== ZMO1529 Efflux transporter, RND family, MFP subunit, Zymomonas mobilis ==

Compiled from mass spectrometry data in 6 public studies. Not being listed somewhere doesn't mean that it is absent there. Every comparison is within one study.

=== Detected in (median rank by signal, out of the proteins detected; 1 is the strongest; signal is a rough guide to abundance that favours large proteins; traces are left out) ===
  cultured cells — no. 410 of 1500 (6 studies, 300 to 820)

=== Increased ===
  cellobiose-adapted growth vs glucose growth — cell pellets of Zymomonas mobilis ZM4 expressing Caulobacter crescentus glycosyl hydrolase GH3 — 3x (n=3)
  cellobiose-adapted growth vs glucose growth — extracellular fraction (culture supernatant) of Zymomonas mobilis ZM4 expressing Caulobacter crescentus glycosyl hydrolase GH3 — 4.4x (n=3)
  aerobic vs anaerobic growth, rich medium, stationary phase — Zymomonas mobilis ZM4 cells grown in rich medium with glucose — 1.6x (n=3)
  minimal vs rich medium, anaerobic, growth phase — Zymomonas mobilis ZM4 cells grown in minimal medium with glucose vs Zymomonas mobilis ZM4 cells grown in rich medium with glucose — 1.6x (n=3)
  minimal vs rich medium, anaerobic, stationary phase — Zymomonas mobilis ZM4 cells grown in minimal medium with glucose vs Zymomonas mobilis ZM4 cells grown in rich medium with glucose — 2.2x (n=3)

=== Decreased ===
  25% hydrolysate vs minimal medium — Zymomonas mobilis ZM4 cultures grown anaerobically — 1.6x (n=3)
  50% hydrolysate vs minimal medium — Zymomonas mobilis ZM4 cultures grown anaerobically — 3.7x (n=3)
  100% hydrolysate vs minimal medium — Zymomonas mobilis ZM4 cultures grown anaerobically — 5.6x (n=3)